Rattus norvegicus Bod1l1, Biorientation of chromosomes in cell division 1-like 1

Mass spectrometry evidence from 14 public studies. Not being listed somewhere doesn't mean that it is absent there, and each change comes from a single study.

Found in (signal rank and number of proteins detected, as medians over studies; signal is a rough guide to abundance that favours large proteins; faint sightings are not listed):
- R28 cells  rank 620 of 4200 (1 study)
- heart primordium  rank 1500 of 7200 (1 study)
- primitive heart tube  rank 1900 of 7100 (1 study)
- Sertoli cells  rank 2900 of 4400 (1 study)
- spermatocytes  rank 2900 of 4300 (1 study)
- INS-1 cells  rank 3200 of 5000 (1 study)
- NR8383 cells  rank 3700 of 6000 (1 study)
- neurointermediate lobe of pituitary  rank 4100 of 7400 (2 studies, 3700 to 4500)
- INS-1E cells  rank 5100 of 10000 (1 study)
- heart  rank 4200 of 6700 (1 study)
- cultured neuronal cells  rank 4200 of 6300 (1 study)
- bone marrow mesenchymal stromal cells  rank 4700 of 7300 (1 study)

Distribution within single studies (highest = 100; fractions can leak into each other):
- fractions of INS-1E cells: membranes 100, whole 39, nucleus 24, cytoplasm 13

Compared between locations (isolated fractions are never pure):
- femoral bone tissue of rats | defect callus with scaffold vs contralateral bone, non-diabetic rats, 21 days | 3-fold lower (n=4)
- femoral bone tissue of rats | defect callus with scaffold vs contralateral bone, diabetic rats, 21 days | 2.3-fold lower (n=4)
- Rattus norvegicus INS-1E cells | cytoplasm vs total lysate | 4.5-fold lower (n=3)
- Rattus norvegicus INS-1E cells | membrane fraction vs total lysate | 2.1-fold higher (n=3)
- Rattus norvegicus INS-1E cells | nucleus vs total lysate | 1.6-fold lower (n=3)

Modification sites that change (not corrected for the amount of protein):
- S267 phosphorylation (M0RC54): differentiated rat L6 myotubes | hyperosmotic stress vs untreated | 1.6-fold higher (n=3)
- S3018 phosphorylation (M0RC54): rat cardiac cells in an in vitro model of myocardial hypertrophy and fibrosis | myocardial hypertrophy and fibrosis model vs control | 2.3-fold higher (n=3)